**Plasmodium falciparum PF3D7_0112000, TatD-like deoxyribonuclease**

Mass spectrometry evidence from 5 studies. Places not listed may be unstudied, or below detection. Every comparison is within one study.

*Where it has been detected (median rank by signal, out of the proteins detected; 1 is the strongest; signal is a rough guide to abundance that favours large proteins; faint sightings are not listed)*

* asexual blood stage (Plasmodium falciparum with Homo sapiens)	#880 of 5900 (1 study)
* stage V gametocytes	#870 of 2300 (1 study)
* cultured cells	#1600 of 3800 (2 studies, 1500 to 1600)
* cultured cells (Plasmodium falciparum with Homo sapiens)	#1600 of 2500 (1 study)
* gametocytes	#2800 of 4300 (1 study)